Cdc23 (Cell division cycle protein 23 homolog), Mus musculus

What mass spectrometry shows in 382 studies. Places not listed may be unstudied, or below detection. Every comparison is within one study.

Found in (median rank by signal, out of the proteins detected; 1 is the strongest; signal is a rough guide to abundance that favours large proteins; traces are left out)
primary neurons [#690 of 9200 (1 study)]
blood myeloid cells [#720 of 6000 (1 study)]
neuroblastoma tumor [#1200 of 8200 (2 studies, 950 to 1500)]
embryo head [#1200 of 7400 (1 study)]
B16-F10 cells [#1200 of 7400 (1 study)]
spinal cord stem cell cultures [#1000 of 4900 (1 study)]
cortical astrocytes [#1200 of 6500 (1 study)]
neocortex [#1100 of 5100 (1 study)]
anterior presomitic mesoderm [#1300 of 7500 (1 study)]
somites [#1400 of 7500 (1 study)]
retinal progenitor cells [#1100 of 4700 (1 study)]
head [#1200 of 5800 (1 study)]
posterior presomitic mesoderm [#1400 of 7400 (1 study)]
ML-1 cells [#1400 of 7000 (1 study)]
blood progenitor cells [#1500 of 8300 (1 study)]
subcutaneous adipose tissue [#1500 of 8700 (1 study)]
visceral adipose tissue [#1600 of 8700 (1 study)]
inhibitory forebrain neurons [#1100 of 3800 (1 study)]
reticulocytes [#860 of 2500 (1 study)]
bone marrow inflammatory monocytes [#1400 of 6700 (1 study)]
N9 microglia [#1400 of 6300 (1 study)]
alveolar macrophages [#1100 of 4000 (1 study)]
glomeruli [#1800 of 9700 (1 study)]
cortical neurons (Mus musculus with West Nile virus) [#1300 of 4800 (1 study)]
spinal cord macrophages [#1700 of 8400 (1 study)]
NSC-34 cells [#1500 of 6300 (1 study)]
spinal cord neural stem cells [#1300 of 5400 (1 study)]
B cells [#1600 of 6800 (2 studies, 1300 to 1900)]
neural progenitor cells [#930 of 2400 (3 studies, 710 to 1100)]
T-cell blasts [#1200 of 4100 (1 study)]
lymph node T cells [#1700 of 7000 (1 study)]
forebrain [#1800 of 7600 (1 study)]
embryo [#1600 of 5700 (1 study)]
activated splenocytes [#1500 of 5000 (1 study)]
induced regulatory T cells [#1300 of 3800 (1 study)]
γδT17 cells [#1700 of 6100 (1 study)]
liver endothelial cells [#1400 of 4100 (1 study)]
thymus [#1900 of 7800 (3 studies, 1900 to 2200)]
Th17 cells [#1700 of 6000 (1 study)]
cardiac outflow tract [#1800 of 6200 (1 study)]
skin fibroblasts [#1700 of 5400 (1 study)]
tenocytes [#1800 of 6200 (1 study)]
embryonic cerebral cortex [#1800 of 6200 (2 studies)]
cortex [#1900 of 6700 (1 study)]
neural stem cells [#1500 of 4000 (3 studies, 1100 to 2100)]
bone marrow [#2100 of 7600 (2 studies, 1800 to 2400)]
ovary [#2000 of 6900 (2 studies, 1500 to 2500)]
gastruloids [#1700 of 5000 (1 study)]
Ba/F3 cells [#1700 of 4900 (3 studies, 1500 to 2500)]
tail tendon [#1200 of 2300 (1 study)]
podocytes [#1800 of 5500 (2 studies, 1700 to 1900)]
forebrain excitatory neurons [#1700 of 4700 (1 study)]
kidney glomerulus [#2300 of 8800 (1 study)]
muscle satellite cells [#1300 of 2700 (1 study)]
cortical cultures (Mus musculus with Human alphaherpesvirus 1) [#1600 of 4100 (1 study)]
immortalized macrophages [#1800 of 4900 (1 study)]
pancreatic epithelial cells [#1900 of 5400 (1 study)]
MH22a cells [#2000 of 6300 (1 study)]
activated B cells [#2300 of 7800 (2 studies, 2200 to 2300)]
CGR8 cells [#2000 of 6000 (1 study)]
embryonic fibroblasts [#2100 of 6400 (18 studies, middle half 1600 to 2400)]
C2C12 cells [#2100 of 6100 (2 studies, 1600 to 2600)]
bone marrow pro/pre-B cells [#1800 of 4200 (1 study)]
heart left ventricle [#2000 of 5100 (1 study)]
fibroblasts [#2200 of 6400 (2 studies, 2000 to 2400)]
MutuDC cells [#2200 of 6400 (1 study)]
muscle stem cells [#2100 of 5900 (2 studies, 2100 to 2200)]
embryonic stem cells [#2000 of 5000 (23 studies, middle half 1700 to 2600)]
thoracic aorta [#2500 of 7900 (1 study)]
E0771 cells [#2200 of 6000 (1 study)]
cytotoxic T cells [#2300 of 6600 (5 studies, 1800 to 2500)]
preMegE bone marrow progenitors [#1900 of 4200 (1 study)]
leukemia stem cells [#2200 of 6100 (2 studies, 1700 to 2700)]
cortical cultures [#1900 of 4200 (1 study)]
cortical neurons [#2200 of 5800 (6 studies, 1400 to 3400)]
spleen B cells [#2200 of 5900 (2 studies, 2000 to 2400)]
CD4+ T cells [#2400 of 7100 (7 studies, 2100 to 3700)]
T cells [#2300 of 6100 (3 studies, 1600 to 2700)]
Pfa1 cells [#1900 of 4100 (1 study)]
pluripotent stem cells [#2500 of 7000 (1 study)]
cortico-hippocampal neurons [#1800 of 3800 (1 study)]
calvarial osteoblasts [#2100 of 4800 (1 study)]
hypothalamus [#2500 of 6700 (4 studies, 1800 to 3400)]
NIH-3T3 cells [#2300 of 5800 (4 studies, 2000 to 2500)]
preCFU-E bone marrow progenitors [#2000 of 4400 (1 study)]
lens [#1700 of 3100 (2 studies, 1400 to 1900)]
thalamus [#2900 of 8800 (1 study)]
Th2 cells [#2600 of 7200 (2 studies, 1700 to 3500)]
hematopoietic progenitor cells [#2500 of 6600 (1 study)]
naive CD4+ T cells [#1900 of 3800 (1 study)]
LLC cells [#2300 of 5500 (1 study)]
hippocampal neurons [#2700 of 7300 (2 studies, 2300 to 3000)]
primary myoblasts [#2200 of 5000 (2 studies, 2100 to 2300)]
CD8+ T cells [#2600 of 6800 (10 studies, middle half 2000 to 2900)]
lung [#2500 of 6600 (11 studies, middle half 2500 to 3100)]
alveolar type 2 cells [#1900 of 3700 (1 study)]
testis [#2700 of 7200 (5 studies, 2100 to 5000)]
B16 cells [#2400 of 5600 (1 study)]
fetal liver HSPCs [#1800 of 3300 (1 study)]
AML12 cells [#2400 of 5800 (2 studies, 1600 to 3200)]
spleen [#2800 of 7800 (8 studies, middle half 2800 to 3100)]
pancreatic islets [#2700 of 7200 (4 studies, 1800 to 5700)]
nucleus pulposus [#2100 of 4300 (1 study)]
retina [#2400 of 5400 (6 studies, 1600 to 3800)]
spleen T cells [#1900 of 3300 (1 study)]
pancreatic cancer organoids [#2400 of 5100 (1 study)]
lens fiber cells [#1600 of 2300 (1 study)]
lymph node fibroblastic reticular cells [#1700 of 2800 (1 study)]
soleus muscle [#2300 of 4800 (1 study)]
mIMCD-3 cells [#2400 of 5100 (2 studies, 2200 to 2600)]
colon epithelial cells [#2800 of 6800 (3 studies, 1700 to 4100)]
Hepa 1-6 cells [#2700 of 6100 (2 studies, 2300 to 3100)]
brown adipose tissue [#2600 of 5700 (4 studies, 2100 to 3200)]
LM3 cells [#2600 of 5800 (1 study)]
kidney medullary cells [#2200 of 4200 (1 study)]
lung tumor [#2400 of 5000 (2 studies, 1600 to 3200)]
BMA3.1A7 cells [#2600 of 5500 (1 study)]
pre-B cells [#1900 of 3000 (2 studies, 1800 to 1900)]
natural killer cells [#2400 of 4600 (1 study)]
neural retina [#2700 of 6200 (2 studies, 2700 to 2800)]
mini-oocytes [#2700 of 6000 (1 study)]
pericytes [#2500 of 5000 (1 study)]
small cell lung cancer cells [#2600 of 5700 (1 study)]
diaphragm [#2700 of 6100 (1 study)]
glomerular endothelial cells [#2200 of 4000 (1 study)]
sciatic nerve [#3000 of 7100 (2 studies, 2900 to 3000)]
spermatogonia [#3000 of 7300 (1 study)]
mesangial cells [#2100 of 3500 (1 study)]
cardiomyocytes [#2700 of 5800 (2 studies)]
hepatoma cells [#3300 of 8600 (1 study)]
iKras PDAC cells [#2600 of 5100 (1 study)]
activated CD4+ T cells [#2500 of 4600 (2 studies, 2400 to 2500)]
bEnd.3 cells [#2700 of 5300 (2 studies, 2600 to 2700)]
striatum [#3000 of 6500 (5 studies, 1600 to 5000)]
dorsal root ganglion [#3300 of 7900 (3 studies, 2700 to 4400)]
left atrium [#2700 of 5300 (2 studies, 2100 to 3300)]
marginal zone B cells [#2600 of 4900 (1 study)]
splenic marginal zone B cells [#2600 of 4900 (1 study)]
kidney tubules [#3100 of 6600 (1 study)]
intestinal organoids [#2800 of 5300 (2 studies, 2500 to 3000)]
preosteoclasts [#2800 of 5600 (1 study)]
right atrium [#2800 of 5500 (2 studies, 2100 to 3500)]
prefrontal cortex [#2900 of 5600 (2 studies, 2800 to 3000)]
cultured microglia [#3200 of 7000 (1 study)]
RAW264.7 cells [#2800 of 5300 (3 studies, 2700 to 3800)]
cerebral cortex [#3200 of 6700 (6 studies, 1500 to 4700)]
CLU177 cells [#2500 of 4100 (1 study)]
brain endothelial cells [#2800 of 5200 (2 studies, 1900 to 3700)]
brain [#3200 of 6700 (20 studies, middle half 2600 to 3600)]
cerebellum [#3200 of 6600 (5 studies, 2200 to 4300)]
IMG microglial cells [#3400 of 7700 (2 studies, 3200 to 3700)]
AML cells [#3000 of 5600 (1 study)]
spermatocytes [#3300 of 7000 (1 study)]
colon [#3700 of 8800 (3 studies, 3400 to 4000)]
immortalized bone marrow-derived macrophages [#2800 of 4900 (3 studies, 2100 to 3400)]
hippocampus [#3200 of 6600 (13 studies, middle half 3100 to 4000)]
glomerulus [#2600 of 4100 (2 studies, 2300 to 2900)]
lung fibroblasts [#3400 of 7100 (1 study)]
heart [#3100 of 5900 (7 studies, 2200 to 4200)]
microglia [#3300 of 6700 (6 studies, 1000 to 4300)]
Neuro-2a cells [#3500 of 7200 (2 studies, 2700 to 4300)]
blastocyst [#2900 of 5100 (2 studies, 2900 to 3000)]
kidney [#3600 of 7400 (7 studies, 2700 to 5600)]
NCU10K cells [#2500 of 3600 (1 study)]
full-grown oocytes [#2700 of 4200 (1 study)]
stomach [#3700 of 7700 (3 studies, 2700 to 4300)]
C2C12 myotubes [#3100 of 5400 (2 studies, 2200 to 4000)]
naive CD8+ T cells [#2900 of 4700 (2 studies, 2800 to 3000)]
MEF cells [#3100 of 5100 (1 study)]
bone marrow neutrophils [#2800 of 4200 (1 study)]
peritoneal macrophages [#3700 of 6800 (1 study)]
lung adenocarcinoma cells [#3300 of 5500 (1 study)]
astrocytes [#3700 of 6800 (2 studies, 3500 to 4000)]
bone marrow-derived macrophages [#3600 of 6300 (6 studies, 2300 to 4100)]
BV-2 cells [#3600 of 6200 (3 studies, 3100 to 3900)]
cortical GFP-negative cells [#3100 of 4700 (1 study)]
bone marrow monocytes [#3000 of 4200 (1 study)]
gonadal white adipocytes [#4000 of 7600 (1 study)]
aorta [#3200 of 4800 (1 study)]
nucleus accumbens [#3400 of 5400 (1 study)]
skeletal muscle [#4100 of 7500 (2 studies, 3400 to 4700)]
dentate gyrus [#3200 of 4700 (1 study)]
epididymal white adipose tissue [#3900 of 6700 (2 studies, 3700 to 4200)]
midbrain [#3400 of 5100 (1 study)]
cancer-associated fibroblasts [#3600 of 5500 (1 study)]
MIN6 cells [#3600 of 5600 (2 studies, 1900 to 5400)]
round spermatids [#4100 of 7000 (1 study)]
paw skin [#4100 of 6900 (2 studies, 3700 to 4500)]
gonadal adipose tissue [#4000 of 6400 (1 study)]
large intestine [#4300 of 7300 (1 study)]
ileum [#4000 of 6100 (1 study)]
mast cells [#4200 of 6600 (1 study)]
intestinal epithelial cells [#4400 of 7300 (1 study)]
J774A.1 cells [#4000 of 5900 (1 study)]
distal colon [#4100 of 6000 (1 study)]
subcutaneous white adipose tissue [#4100 of 6100 (3 studies, 3700 to 4300)]
pancreatic cancer cells [#4500 of 7100 (1 study)]
colon epithelium (Mus musculus with Citrobacter rodentium) [#4300 of 6300 (1 study)]
liver [#4800 of 7400 (13 studies, middle half 4200 to 5000)]
splenic red pulp macrophages [#4400 of 6400 (1 study)]
liver sinusoidal endothelial cells [#4500 of 6500 (1 study)]
intestine [#5100 of 7800 (2 studies, 4900 to 5200)]
small intestine [#4800 of 6900 (1 study)]
pancreas [#5500 of 7900 (1 study)]

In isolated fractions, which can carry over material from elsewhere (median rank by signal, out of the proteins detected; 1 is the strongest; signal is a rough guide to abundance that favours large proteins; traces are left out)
neocortex, 80S ribosomes [#390 of 2200 (1 study)]
embryonic fibroblasts, chromatin gradient fraction 2 [#390 of 1900 (1 study)]
C2C12 cells, nucleus [#870 of 5800 (1 study)]
embryonic stem cells, nuclear extract [#630 of 2700 (1 study)]
early differentiated embryonic stem cells, chromatin [#830 of 4200 (1 study)]
embryonic stem cells, chromatin [#880 of 4200 (3 studies, 840 to 2100)]
stem cells, chromatin [#1100 of 4600 (1 study)]
epiblast stem cells, chromatin [#1100 of 4000 (1 study)]
small intestinal epithelial cells, cytosol [#1400 of 4900 (1 study)]
bone marrow, cytoplasm [#1900 of 8000 (1 study)]
heart left ventricle, soluble fraction [#1600 of 5500 (1 study)]

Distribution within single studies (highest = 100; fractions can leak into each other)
blastocyst 100, 8-cell embryo 51, late 1-cell embryo 26, MII oocytes 21, down to late 2-cell embryo 15
microglia 100, BV-2 cells 36, cultured microglia 36
brain 100, kidney 66, liver 51
bone marrow 100, spleen 88, lung 80, brain 70, down to liver 21
dorsal root ganglion 100, dorsal spinal cord 55, paw skin 50, sciatic nerve 28
fractions of 4T1 cells: small extracellular vesicles 100, large extracellular vesicles 34, 2800 g pellet 29, blebbisomes 26, down to motile vesicles 5

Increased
blastocyst vs full-grown oocyte — blastocysts from C57BL/6J female x PWK/PhJ male mice, cultured in vitro from 8-cell embryos vs full-grown oocytes of C57BL/6J female mice — quantified only in Blastocyst (n=2)
mTOR inhibitor (5 days) vs normal E4.5 — single pre-implantation mouse embryos — 1.7x (n=4)
CCl4 vs olive oil control — liver of male C57BL/6 mice — 1.5x (n=3)
advanced NASH (fibrotic) vs normal — liver of mice — 1.6x (n=8)
hepatocyte-specific Atg7 knockout vs control — cytoplasmic fraction of livers from 3-month-old C57BL/6 mice — 5x
hepatocyte Atg7 knockout with p62 S351A vs control — cytoplasmic fraction of livers from 3-month-old C57BL/6 mice — 4.7x
hepatocyte Atg7 knockout with p62 T352A vs control — cytoplasmic fraction of livers from 3-month-old C57BL/6 mice — 3x
Ndufs4 knockout vs non-targeting control — allograft tumors of mouse melanoma cells grown in C57BL/6 mice — 1.3x (n=4)
APP NL-G-F knock-in vs wild type, 12 months old — CD11b-positive microglia isolated from cerebrum of mice — 1.8x (n=3)
8F mini-oocytes (day 21) vs in vivo fully grown oocytes — oocyte-like cells (mini-oocytes) induced in culture from mouse embryonic stem cells vs fully grown oocytes collected from ovaries of mice — 1.7x (n=3)

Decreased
midostaurin (100 nM, 24 h) vs untreated — subcellular fractions of mouse Ba/F3 cells expressing FLT3-ITD in the juxtamembrane domain — 2x (n=3)
4 weeks vs 1 week of age — brain of C57BL/6J mice — 1.8x (n=9)
DSS colitis day 80 vs healthy — decellularized extracellular matrix of colon from mice — 1.7x (n=5)
6-AN/Cys@ZIF-8 (24 h) vs untreated — mouse Hepa1-6 hepatoma cells — 1.7x (n=4)
differentiated enterocyte-like state (Wnt inhibition with IWP-2) vs crypt-like state (Wnt stimulation with CHIR99021) — mini-gut organoids grown from mouse Lgr5+ intestinal stem cells in Matrigel — 1.6x (n=3)
differentiated (Wnt inhibition, IWP-2) vs crypt-like (Wnt stimulation, CHIR99021) — mini-gut organoids grown in Matrigel from mouse Lgr5+ intestinal stem cells — 1.7x (n=3)
4 weeks vs 1 week of age — kidney of C57BL/6J mice — 2.1x (n=10)
NPLC0393 vs no NPLC0393, both with CCl4 — liver of male C57BL/6 mice — 1.4x (n=3)
Pkp2 conditional knockout vs control — right ventricle of mice — 1.4x (n=5)

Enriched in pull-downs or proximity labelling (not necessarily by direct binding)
SMNDC1 pull-down vs control pull-down — alpha-TC1.6 mouse pancreatic alpha cells — quantified only in SMNDC1 IP (n=2)
SMNDC1 pull-down vs control pull-down — beta-TC3 mouse pancreatic beta cells — quantified only in SMNDC1 IP (n=2)
EdU pulse-chase (2 h) vs DMSO control with 2 h chase — streptavidin pull-downs of EdU-labelled DNA-bound proteins from murine polyomavirus-infected C57 mouse embryonic fibroblasts — 3.9x (n=5)
H3K9me3-targeted ProtA-Turbo vs IgG-targeted control, in Suv39h wild-type cells — streptavidin pull-downs after antibody-targeted ProtA-Turbo biotinylation in mouse embryonic stem cells — 2.1x (n=2)

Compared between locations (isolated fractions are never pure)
MoVes vs small EVs — extracellular vesicles from mouse 4T1 breast cancer cells — 19x lower (n=3)
MoVes vs large EVs — extracellular vesicles from mouse 4T1 breast cancer cells — 8.2x lower (n=3)
dorsal spinal cord vs dorsal root ganglia — Mus musculus — 1.8x lower (n=6)
villi vs crypts, both pair-fed — Mus musculus — 2.4x lower (n=7)
kidney vs brain — Mus musculus — 1.6x lower (n=2)
kidney vs liver, ZT10 — Mus musculus nuclear extract — 2.7x higher (n=3)
liver vs brain — Mus musculus — 2x lower (n=2)
lung vs liver, ZT10 — Mus musculus nuclear extract — 2.3x higher (n=3)
nucleus vs cytosol — mouse neural stem cells — 1.8x lower (n=4)
thymus vs spleen — Mus musculus — 1.9x higher (n=3)

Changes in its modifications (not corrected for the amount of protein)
S576 phosphorylation (Q8BGZ4): insulin (100 nM, 10 min) vs no insulin, in control cells — mouse 3T3-L1 adipocytes differentiated in culture — 1.7x higher (n=6)
S578 phosphorylation (Q8BGZ4): HBSS starvation (1 h) vs fed DMEM, in ULK1-re-expressing cells — ULK1/ULK2 double knockout mouse embryonic fibroblasts — 1.9x higher (n=5)
S578 phosphorylation (Q8BGZ4): 72 h of epiblast-like cell induction vs untreated — mouse embryonic stem cells (E14TG2a) differentiated towards epiblast-like cells — 3.4x higher (n=4)
S578 and/or T582 phosphorylation (Q8BGZ4): ruxolitinib and EPO vs EPO alone, wild-type JAK2 — mouse Ba/F3 pro-B cells expressing JAK2 — 2.1x higher (n=4)
S588 phosphorylation (Q8BGZ4): chronic insulin vs untreated, both insulin-stimulated — mouse 3T3-L1 adipocytes differentiated in culture — 1.8x lower (n=4)
S588 phosphorylation (Q8BGZ4): dexamethasone vs untreated, both unstimulated — mouse 3T3-L1 adipocytes differentiated in culture — 2.1x lower (n=4)
S588 phosphorylation (UID74516): 0.1 Gy X-rays vs unirradiated, 0.5 h after irradiation — mouse IB10 embryonic stem cells — 1.8x higher (n=6)
T562 phosphorylation (Q8BGZ4): p38a deletion (4-hydroxytamoxifen) vs ethanol vehicle — mouse mammary tumour cells with a conditional p38a (Mapk14) allele, SILAC-labelled cultures, phosphopeptide-enriched — 2x higher (n=7)
T570 phosphorylation (Q8BGZ4): insulin (100 nM, 10 min) vs no insulin, in dexamethasone-treated cells — mouse 3T3-L1 adipocytes differentiated in culture — 1.8x higher (n=4)
T582 phosphorylation (Q8BGZ4): 4OHT induction of cRAF-ErT2 (2 h) vs non-induced, both with DMSO — Erk1-knockout, Erk2-null mouse embryonic stem cells expressing analogue-sensitive Erk2 Q103A and inducible cRAF-ErT2 — 1.3x higher (n=3)
T596 phosphorylation (Q8BGZ4): chronic insulin vs untreated, both insulin-stimulated — mouse 3T3-L1 adipocytes differentiated in culture — 3.8x lower (n=4)
T596 phosphorylation (Q8BGZ4): dexamethasone vs untreated, both insulin-stimulated — mouse 3T3-L1 adipocytes differentiated in culture — 3.2x lower (n=4)
T596 phosphorylation (Q8BGZ4): antimycin A vs untreated, both insulin-stimulated — mouse 3T3-L1 adipocytes differentiated in culture — 2.4x lower (n=4)
T596 phosphorylation (UID128382): 0.1 Gy X-rays vs unirradiated, 0.5 h after irradiation — mouse IB10 embryonic stem cells — 1.8x higher (n=6)
T596 phosphorylation (Q8BGZ4): day 3 vs day 1 after plating, wild-type Erk1 — mouse NIH3T3 cell clones stably expressing human Erk1 — 4.5x lower (n=3)
T596 phosphorylation (Q8BGZ4): day 3 vs day 1 after plating, Erk1 R84H — mouse NIH3T3 cell clones stably expressing human Erk1 — 2.2x lower (n=3)